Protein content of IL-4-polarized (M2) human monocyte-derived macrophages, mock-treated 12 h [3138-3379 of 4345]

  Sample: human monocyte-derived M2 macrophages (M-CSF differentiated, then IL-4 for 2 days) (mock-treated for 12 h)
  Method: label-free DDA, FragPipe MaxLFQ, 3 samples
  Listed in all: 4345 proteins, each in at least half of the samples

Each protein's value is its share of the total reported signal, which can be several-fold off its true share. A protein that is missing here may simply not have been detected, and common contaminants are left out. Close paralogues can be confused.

| Gene | Accession | Protein | Share (ppm) | Seen in |
| --- | --- | --- | --- | --- |
| MRPL20 | Q9BYC9 | Large ribosomal subunit protein bL20m | 19 | 3/3 |
| TRAPPC10 | P48553 | Trafficking protein particle complex subunit 10 | 19 | 3/3 |
| RIPK1 | Q13546 | Receptor-interacting serine/threonine-protein kinase 1 | 19 | 3/3 |
| CDK11B | P21127 | Cyclin-dependent kinase 11B | 19 | 3/3 |
| TXNIP | Q9H3M7 | Thioredoxin-interacting protein | 19 | 3/3 |
| FRMD8 | Q9BZ67 | FERM domain-containing protein 8 | 19 | 3/3 |
| LZIC | Q8WZA0 | Protein LZIC | 19 | 3/3 |
| LLPH | Q9BRT6 | Protein LLP homolog | 19 | 3/3 |
| IRF2BP2 | Q7Z5L9 | Interferon regulatory factor 2-binding protein 2 | 19 | 3/3 |
| LMAN2L | Q9H0V9 | VIP36-like protein | 19 | 3/3 |
| TNFRSF14 | Q92956 | Tumor necrosis factor receptor superfamily member 14 | 19 | 3/3 |
| TUBA3E | Q6PEY2 | Tubulin alpha-3E chain | 19 | 3/3 |
| ADI1 | Q9BV57 | Acireductone dioxygenase | 19 | 3/3 |
| MRPL13 | Q9BYD1 | Large ribosomal subunit protein uL13m | 19 | 3/3 |
| ASCC2 | Q9H1I8 | Activating signal cointegrator 1 complex subunit 2 | 19 | 3/3 |
| NOL7 | Q9UMY1 | U3 small nucleolar RNA-associated protein NOL7 | 19 | 3/3 |
| AMPD2 | Q01433 | AMP deaminase 2 | 19 | 3/3 |
| TOR2A | Q5JU69 | Torsin-2A | 19 | 3/3 |
| PSD3 | Q9NYI0 | PH and SEC7 domain-containing protein 3 | 19 | 3/3 |
| MRPS17 | Q9Y2R5 | Small ribosomal subunit protein uS17m | 19 | 3/3 |
| RTCA | O00442 | RNA 3'-terminal phosphate cyclase | 19 | 3/3 |
| DNAJB6 | O75190 | DnaJ homolog subfamily B member 6 | 19 | 3/3 |
| ABHD5 | Q8WTS1 | 1-acylglycerol-3-phosphate O-acyltransferase ABHD5 | 19 | 3/3 |
| HIP1 | O00291 | Huntingtin-interacting protein 1 | 19 | 3/3 |
| ERI1 | Q8IV48 | 3'-5' exoribonuclease 1 | 19 | 3/3 |
| AGPAT5 | Q9NUQ2 | 1-acyl-sn-glycerol-3-phosphate acyltransferase epsilon | 19 | 3/3 |
| BOP1 | Q14137 | Ribosome biogenesis protein BOP1 | 19 | 3/3 |
| DRG2 | P55039 | Developmentally-regulated GTP-binding protein 2 | 19 | 3/3 |
| MON1B | Q7L1V2 | Vacuolar fusion protein MON1 homolog B | 19 | 3/3 |
| TBRG4 | Q969Z0 | FAST kinase domain-containing protein 4 | 19 | 3/3 |
| TBC1D10B | Q4KMP7 | TBC1 domain family member 10B | 19 | 3/3 |
| NRM | Q8IXM6 | Nurim | 19 | 3/3 |
| ARIH1 | Q9Y4X5 | E3 ubiquitin-protein ligase ARIH1 | 19 | 3/3 |
| BORCS6 | Q96GS4 | BLOC-1-related complex subunit 6 | 19 | 3/3 |
| MILR1 | Q7Z6M3 | Allergin-1 | 19 | 3/3 |
| MRPL37 | Q9BZE1 | Large ribosomal subunit protein mL37 | 19 | 3/3 |
| COG2 | Q14746 | Conserved oligomeric Golgi complex subunit 2 | 19 | 3/3 |
| PARL | Q9H300 | Presenilin-associated rhomboid-like protein, mitochondrial | 19 | 3/3 |
| NDUFB4 | O95168 | NADH dehydrogenase [ubiquinone] 1 beta subcomplex subunit 4 | 19 | 2/3 |
| GPR108 | Q9NPR9 | Protein GPR108 | 19 | 3/3 |
| ADD1 | P35611 | Alpha-adducin | 19 | 3/3 |
| CSTF3 | Q12996 | Cleavage stimulation factor subunit 3 | 19 | 3/3 |
| FTSJ3 | Q8IY81 | pre-rRNA 2'-O-ribose RNA methyltransferase FTSJ3 | 19 | 3/3 |
| GDF15 | Q99988 | Growth/differentiation factor 15 | 19 | 2/3 |
| ADAP2 | Q9NPF8 | Arf-GAP with dual PH domain-containing protein 2 | 19 | 3/3 |
| ELOA | Q14241 | Elongin-A | 19 | 3/3 |
| IWS1 | Q96ST2 | Protein IWS1 homolog | 19 | 3/3 |
| GNL3 | Q9BVP2 | Guanine nucleotide-binding protein-like 3 | 19 | 3/3 |
| CYP51A1 | Q16850 | Lanosterol 14-alpha demethylase | 18 | 3/3 |
| DCK | P27707 | Deoxycytidine kinase | 18 | 3/3 |
| VPS50 | Q96JG6 | Syndetin | 18 | 3/3 |
| TBC1D23 | Q9NUY8 | TBC1 domain family member 23 | 18 | 3/3 |
| STK26 | Q9P289 | Serine/threonine-protein kinase 26 | 18 | 3/3 |
| MRPS28 | Q9Y2Q9 | Small ribosomal subunit protein bS1m | 18 | 3/3 |
| RAB12 | Q6IQ22 | Ras-related protein Rab-12 | 18 | 3/3 |
| CTDP1 | Q9Y5B0 | RNA polymerase II subunit A C-terminal domain phosphatase | 18 | 3/3 |
| IPO9 | Q96P70 | Importin-9 | 18 | 3/3 |
| CLIC2 | O15247 | Chloride intracellular channel protein 2 | 18 | 3/3 |
| LPGAT1 | Q92604 | Acyl-CoA:lysophosphatidylglycerol acyltransferase 1 | 18 | 3/3 |
| MCTS1 | Q9ULC4 | Malignant T-cell-amplified sequence 1 | 18 | 3/3 |
| LUZP1 | Q86V48 | Leucine zipper protein 1 | 18 | 3/3 |
| TMF1 | P82094 | TATA element modulatory factor | 18 | 3/3 |
| SEPHS1 | P49903 | Selenide, water dikinase 1 | 18 | 3/3 |
| NEMF | O60524 | Ribosome quality control complex subunit NEMF | 18 | 3/3 |
| KIF2A | O00139 | Kinesin-like protein KIF2A | 18 | 3/3 |
| ACAD8 | Q9UKU7 | Isobutyryl-CoA dehydrogenase, mitochondrial | 18 | 3/3 |
| DRAM2 | Q6UX65 | DNA damage-regulated autophagy modulator protein 2 | 18 | 2/3 |
| SLC25A19 | Q9HC21 | Mitochondrial thiamine pyrophosphate carrier | 18 | 3/3 |
| PAM | P19021 | Peptidyl-glycine alpha-amidating monooxygenase | 18 | 3/3 |
| VPS53 | Q5VIR6 | Vacuolar protein sorting-associated protein 53 homolog | 18 | 3/3 |
| MRPL48 | Q96GC5 | Large ribosomal subunit protein mL48 | 18 | 3/3 |
| DBR1 | Q9UK59 | Lariat debranching enzyme | 18 | 3/3 |
| SAMD9L | Q8IVG5 | Sterile alpha motif domain-containing protein 9-like | 18 | 2/3 |
| MAN2B2 | Q9Y2E5 | Epididymis-specific alpha-mannosidase | 18 | 3/3 |
| CMC1 | Q7Z7K0 | COX assembly mitochondrial protein homolog | 18 | 3/3 |
| WDR41 | Q9HAD4 | WD repeat-containing protein 41 | 18 | 3/3 |
| SERPINB10 | P48595 | Serpin B10 | 18 | 3/3 |
| HFE | Q30201 | Hereditary hemochromatosis protein | 18 | 3/3 |
| TXNDC11 | Q6PKC3 | Thioredoxin domain-containing protein 11 | 18 | 3/3 |
| PTPN9 | P43378 | Tyrosine-protein phosphatase non-receptor type 9 | 18 | 3/3 |
| SMPD1 | P17405 | Sphingomyelin phosphodiesterase | 18 | 3/3 |
| USP39 | Q53GS9 | Ubiquitin carboxyl-terminal hydrolase 39 | 18 | 3/3 |
| FBXW11 | Q9UKB1 | F-box/WD repeat-containing protein 11 | 18 | 3/3 |
| VMA22 | Q96NT0 | Vacuolar ATPase assembly protein VMA22 | 18 | 3/3 |
| ANKMY2 | Q8IV38 | Ankyrin repeat and MYND domain-containing protein 2 | 18 | 3/3 |
| HCAR3 | P49019 | Hydroxycarboxylic acid receptor 3 | 18 | 3/3 |
| CEBPA | P49715 | CCAAT/enhancer-binding protein alpha | 18 | 3/3 |
| SLFN5 | Q08AF3 | Schlafen family member 5 | 18 | 3/3 |
| SPATA13 | Q96N96 | Spermatogenesis-associated protein 13 | 18 | 3/3 |
| ADPRH | P54922 | ADP-ribosylhydrolase ARH1 | 18 | 3/3 |
| PRKAG1 | P54619 | 5'-AMP-activated protein kinase subunit gamma-1 | 18 | 3/3 |
| PPP4R2 | Q9NY27 | Serine/threonine-protein phosphatase 4 regulatory subunit 2 | 18 | 3/3 |
| ALDH18A1 | P54886 | Delta-1-pyrroline-5-carboxylate synthase | 18 | 3/3 |
| ME1 | P48163 | NADP-dependent malic enzyme | 18 | 3/3 |
| ADGRE3 | Q9BY15 | Adhesion G protein-coupled receptor E3 | 18 | 3/3 |
| PACC1 | Q9H813 | Proton-activated chloride channel | 18 | 3/3 |
| DHRS7B | Q6IAN0 | Dehydrogenase/reductase SDR family member 7B | 18 | 3/3 |
| MRRF | Q96E11 | Ribosome-recycling factor, mitochondrial | 18 | 3/3 |
| TRIM65 | Q6PJ69 | E3 ubiquitin-protein ligase TRIM65 | 18 | 3/3 |
| MRPS34 | P82930 | Small ribosomal subunit protein mS34 | 18 | 3/3 |
| STAU1 | O95793 | Double-stranded RNA-binding protein Staufen homolog 1 | 18 | 3/3 |
| WDR43 | Q15061 | WD repeat-containing protein 43 | 18 | 3/3 |
| RAB2B | Q8WUD1 | Ras-related protein Rab-2B | 18 | 3/3 |
| AKAP8 | O43823 | A-kinase anchor protein 8 | 18 | 3/3 |
| NMNAT1 | Q9HAN9 | Nicotinamide/nicotinic acid mononucleotide adenylyltransferase 1 | 18 | 3/3 |
| YY1 | P25490 | Transcriptional repressor protein YY1 | 18 | 3/3 |
| NIPSNAP1 | Q9BPW8 | Protein NipSnap homolog 1 | 18 | 3/3 |
| TRIM14 | Q14142 | Tripartite motif-containing protein 14 | 18 | 3/3 |
| ARAF | P10398 | Serine/threonine-protein kinase A-Raf | 18 | 3/3 |
| NDUFS6 | O75380 | NADH dehydrogenase [ubiquinone] iron-sulfur protein 6, mitochondrial | 18 | 3/3 |
| PMVK | Q15126 | Phosphomevalonate kinase | 18 | 3/3 |
| PLCB3 | Q01970 | 1-phosphatidylinositol 4,5-bisphosphate phosphodiesterase beta-3 | 18 | 3/3 |
| SBF1 | O95248 | Myotubularin-related protein 5 | 18 | 3/3 |
| GSK3A | P49840 | Glycogen synthase kinase-3 alpha | 18 | 3/3 |
| MEMO1 | Q9Y316 | Protein MEMO1 | 17 | 3/3 |
| TRABD | Q9H4I3 | TraB domain-containing protein | 17 | 3/3 |
| COPS7A | Q9UBW8 | COP9 signalosome complex subunit 7a | 17 | 3/3 |
| NME3 | Q13232 | Nucleoside diphosphate kinase 3 | 17 | 3/3 |
| VPS26B | Q4G0F5 | Vacuolar protein sorting-associated protein 26B | 17 | 3/3 |
| NIT1 | Q86X76 | Deaminated glutathione amidase | 17 | 3/3 |
| SLC25A46 | Q96AG3 | Mitochondrial outer membrane protein SLC25A46 | 17 | 3/3 |
| TIMM23 | O14925 | Mitochondrial import inner membrane translocase subunit Tim23 | 17 | 3/3 |
| SCO2 | O43819 | Protein SCO2 homolog, mitochondrial | 17 | 3/3 |
| UBA7 | P41226 | Ubiquitin-like modifier-activating enzyme 7 | 17 | 3/3 |
| UBE2I | P63279 | SUMO-conjugating enzyme UBC9 | 17 | 3/3 |
| ZZEF1 | O43149 | Zinc finger ZZ-type and EF-hand domain-containing protein 1 | 17 | 3/3 |
| TMEM120A | Q9BXJ8 | Transmembrane protein 120A | 17 | 3/3 |
| SUPT6H | Q7KZ85 | Transcription elongation factor SPT6 | 17 | 3/3 |
| Q6ZSR9 | Q6ZSR9 | Uncharacterized protein FLJ45252 | 17 | 3/3 |
| N4BP1 | O75113 | NEDD4-binding protein 1 | 17 | 2/3 |
| GFUS | Q13630 | GDP-L-fucose synthase | 17 | 3/3 |
| UMPS | P11172 | Uridine 5'-monophosphate synthase | 17 | 3/3 |
| RHOC | P08134 | Rho-related GTP-binding protein RhoC | 17 | 3/3 |
| ATL2 | Q8NHH9 | Atlastin-2 | 17 | 3/3 |
| BNIP1 | Q12981 | Vesicle transport protein SEC20 | 17 | 3/3 |
| CNOT3 | O75175 | CCR4-NOT transcription complex subunit 3 | 17 | 3/3 |
| TMEM41B | Q5BJD5 | Transmembrane protein 41B | 17 | 3/3 |
| ELOVL5 | Q9NYP7 | Very long chain fatty acid elongase 5 | 17 | 3/3 |
| GPR137B | O60478 | Integral membrane protein GPR137B | 17 | 3/3 |
| UBTF | P17480 | Nucleolar transcription factor 1 | 17 | 3/3 |
| DCTN6 | O00399 | Dynactin subunit 6 | 17 | 3/3 |
| STING1 | Q86WV6 | Stimulator of interferon genes protein | 17 | 3/3 |
| SHMT1 | P34896 | Serine hydroxymethyltransferase, cytosolic | 17 | 3/3 |
| LIMD1 | Q9UGP4 | LIM domain-containing protein 1 | 17 | 3/3 |
| HMGB3 | O15347 | High mobility group protein B3 | 17 | 3/3 |
| ARHGAP9 | Q9BRR9 | Rho GTPase-activating protein 9 | 17 | 3/3 |
| OSBPL9 | Q96SU4 | Oxysterol-binding protein-related protein 9 | 17 | 3/3 |
| NBAS | A2RRP1 | NBAS subunit of NRZ tethering complex | 17 | 3/3 |
| SPG11 | Q96JI7 | Spatacsin | 17 | 3/3 |
| NT5DC1 | Q5TFE4 | 5'-nucleotidase domain-containing protein 1 | 17 | 3/3 |
| VPS51 | Q9UID3 | Vacuolar protein sorting-associated protein 51 homolog | 17 | 3/3 |
| JPT1 | Q9UK76 | Jupiter microtubule associated homolog 1 | 17 | 3/3 |
| PUM1 | Q14671 | Pumilio homolog 1 | 17 | 3/3 |
| PTPRO | Q16827 | Receptor-type tyrosine-protein phosphatase O | 17 | 3/3 |
| SNW1 | Q13573 | SNW domain-containing protein 1 | 17 | 3/3 |
| MRPL24 | Q96A35 | Large ribosomal subunit protein uL24m | 17 | 3/3 |
| KCMF1 | Q9P0J7 | E3 ubiquitin-protein ligase KCMF1 | 17 | 3/3 |
| ALG11 | Q2TAA5 | GDP-Man:Man(3)GlcNAc(2)-PP-Dol alpha-1,2-mannosyltransferase | 17 | 3/3 |
| OTULIN | Q96BN8 | Ubiquitin thioesterase otulin | 17 | 3/3 |
| UBL3 | O95164 | Ubiquitin-like protein 3 | 17 | 3/3 |
| GYS1 | P13807 | Glycogen [starch] synthase, muscle | 17 | 3/3 |
| PPID | Q08752 | Peptidyl-prolyl cis-trans isomerase D | 17 | 3/3 |
| ARHGEF18 | Q6ZSZ5 | Rho guanine nucleotide exchange factor 18 | 17 | 3/3 |
| C1orf162 | Q8NEQ5 | Transmembrane protein C1orf162 | 17 | 3/3 |
| RNF170 | Q96K19 | E3 ubiquitin-protein ligase RNF170 | 17 | 3/3 |
| TDP2 | O95551 | Tyrosyl-DNA phosphodiesterase 2 | 17 | 3/3 |
| MRPS24 | Q96EL2 | Small ribosomal subunit protein uS3m | 17 | 3/3 |
| ZNF326 | Q5BKZ1 | DBIRD complex subunit ZNF326 | 17 | 3/3 |
| SMIM20 | Q8N5G0 | Small integral membrane protein 20 | 17 | 3/3 |
| THOC2 | Q8NI27 | THO complex subunit 2 | 17 | 3/3 |
| SLC2A5 | P22732 | Solute carrier family 2, facilitated glucose transporter member 5 | 17 | 3/3 |
| UBE3C | Q15386 | Ubiquitin-protein ligase E3C | 17 | 3/3 |
| AGPAT1 | Q99943 | 1-acyl-sn-glycerol-3-phosphate acyltransferase alpha | 17 | 3/3 |
| ZW10 | O43264 | Centromere/kinetochore protein zw10 homolog | 17 | 3/3 |
| STX10 | O60499 | Syntaxin-10 | 17 | 3/3 |
| SEPTIN10 | Q9P0V9 | Septin-10 | 17 | 3/3 |
| LSG1 | Q9H089 | Large subunit GTPase 1 homolog | 17 | 3/3 |
| ERGIC2 | Q96RQ1 | Endoplasmic reticulum-Golgi intermediate compartment protein 2 | 17 | 3/3 |
| PPP5C | P53041 | Serine/threonine-protein phosphatase 5 | 17 | 3/3 |
| RTN4R | Q9BZR6 | Reticulon-4 receptor | 17 | 3/3 |
| OXR1 | Q8N573 | Oxidation resistance protein 1 | 17 | 3/3 |
| SLC2A6 | Q9UGQ3 | Solute carrier family 2, facilitated glucose transporter member 6 | 17 | 3/3 |
| SLC9A6 | Q92581 | Sodium/hydrogen exchanger 6 | 17 | 3/3 |
| SIL1 | Q9H173 | Nucleotide exchange factor SIL1 | 17 | 3/3 |
| RAD21 | O60216 | Double-strand-break repair protein rad21 homolog | 17 | 3/3 |
| LIG3 | P49916 | DNA ligase 3 | 17 | 3/3 |
| MTIF2 | P46199 | Translation initiation factor IF-2, mitochondrial | 17 | 3/3 |
| COG7 | P83436 | Conserved oligomeric Golgi complex subunit 7 | 17 | 3/3 |
| DOCK5 | Q9H7D0 | Dedicator of cytokinesis protein 5 | 17 | 3/3 |
| HPS6 | Q86YV9 | BLOC-2 complex member HPS6 | 17 | 3/3 |
| PSIP1 | O75475 | PC4 and SFRS1-interacting protein | 17 | 2/3 |
| SCIN | Q9Y6U3 | Scinderin | 17 | 3/3 |
| COX15 | Q7KZN9 | Heme A synthase COX15 | 16 | 3/3 |
| FNDC3A | Q9Y2H6 | Fibronectin type-III domain-containing protein 3A | 16 | 3/3 |
| NRDC | O43847 | Nardilysin | 16 | 3/3 |
| MRI1 | Q9BV20 | Methylthioribose-1-phosphate isomerase | 16 | 3/3 |
| TBC1D22A | Q8WUA7 | TBC1 domain family member 22A | 16 | 3/3 |
| IFIT3 | O14879 | Interferon-induced protein with tetratricopeptide repeats 3 | 16 | 3/3 |
| FARSA | Q9Y285 | Phenylalanine--tRNA ligase alpha subunit | 16 | 3/3 |
| RUFY3 | Q7L099 | Protein RUFY3 | 16 | 3/3 |
| ZRANB2 | O95218 | Zinc finger Ran-binding domain-containing protein 2 | 16 | 3/3 |
| FGD4 | Q96M96 | FYVE, RhoGEF and PH domain-containing protein 4 | 16 | 3/3 |
| USP10 | Q14694 | Ubiquitin carboxyl-terminal hydrolase 10 | 16 | 3/3 |
| HDAC6 | Q9UBN7 | Protein deacetylase HDAC6 | 16 | 3/3 |
| DNAJC2 | Q99543 | DnaJ homolog subfamily C member 2 | 16 | 3/3 |
| PEDS1 | A5PLL7 | Plasmanylethanolamine desaturase 1 | 16 | 3/3 |
| TBL1XR1 | Q9BZK7 | F-box-like/WD repeat-containing protein TBL1XR1 | 16 | 3/3 |
| TSPAN4 | O14817 | Tetraspanin-4 | 16 | 3/3 |
| RBM28 | Q9NW13 | RNA-binding protein 28 | 16 | 3/3 |
| RTN1 | Q16799 | Reticulon-1 | 16 | 2/3 |
| EXOSC7 | Q15024 | Exosome complex component RRP42 | 16 | 3/3 |
| PGP | A6NDG6 | Glycerol-3-phosphate phosphatase | 16 | 3/3 |
| RIOX1 | Q9H6W3 | Ribosomal oxygenase 1 | 16 | 3/3 |
| TMEM160 | Q9NX00 | Transmembrane protein 160 | 16 | 3/3 |
| KDM1A | O60341 | Lysine-specific histone demethylase 1A | 16 | 3/3 |
| MRPS23 | Q9Y3D9 | Small ribosomal subunit protein mS23 | 16 | 3/3 |
| PXN | P49023 | Paxillin | 16 | 3/3 |
| FAHD2A | Q96GK7 | Oxaloacetate tautomerase FAHD2A, mitochondrial | 16 | 3/3 |
| PPP2CB | P62714 | Serine/threonine-protein phosphatase 2A catalytic subunit beta isoform | 16 | 2/3 |
| RAB39A | Q14964 | Ras-related protein Rab-39A | 16 | 3/3 |
| IMPACT | Q9P2X3 | Protein IMPACT | 16 | 3/3 |
| COA6 | Q5JTJ3 | Cytochrome c oxidase assembly factor 6 homolog | 16 | 3/3 |
| CASP7 | P55210 | Caspase-7 | 16 | 3/3 |
| RBM22 | Q9NW64 | Pre-mRNA-splicing factor RBM22 | 16 | 3/3 |
| TAOK1 | Q7L7X3 | Serine/threonine-protein kinase TAO1 | 16 | 3/3 |
| SF3B4 | Q15427 | Splicing factor 3B subunit 4 | 16 | 2/3 |
| MAGED2 | Q9UNF1 | Melanoma-associated antigen D2 | 16 | 3/3 |
| NEDD8 | Q15843 | Ubiquitin-like protein NEDD8 | 16 | 2/3 |
| BCAT2 | O15382 | Branched-chain-amino-acid aminotransferase, mitochondrial | 16 | 3/3 |
| HSDL1 | Q3SXM5 | Inactive hydroxysteroid dehydrogenase-like protein 1 | 16 | 3/3 |
| LRCH3 | Q96II8 | DISP complex protein LRCH3 | 16 | 3/3 |
| GOLIM4 | O00461 | Golgi integral membrane protein 4 | 16 | 3/3 |
| MBOAT1 | Q6ZNC8 | Membrane-bound glycerophospholipid O-acyltransferase 1 | 16 | 3/3 |
| GOPC | Q9HD26 | Golgi-associated PDZ and coiled-coil motif-containing protein | 16 | 3/3 |
| DCAKD | Q8WVC6 | Dephospho-CoA kinase domain-containing protein | 16 | 3/3 |
| GATD1 | Q8NB37 | Glutamine amidotransferase-like class 1 domain-containing protein 1 | 16 | 3/3 |
| CYP2S1 | Q96SQ9 | Cytochrome P450 2S1 | 16 | 3/3 |
| RAB24 | Q969Q5 | Ras-related protein Rab-24 | 16 | 3/3 |
| DHRS11 | Q6UWP2 | Dehydrogenase/reductase SDR family member 11 | 16 | 3/3 |
| ARFGEF1 | Q9Y6D6 | Brefeldin A-inhibited guanine nucleotide-exchange protein 1 | 16 | 3/3 |
| MRPL11 | Q9Y3B7 | Large ribosomal subunit protein uL11m | 16 | 3/3 |
| FAR1 | Q8WVX9 | Fatty acyl-CoA reductase 1 | 16 | 3/3 |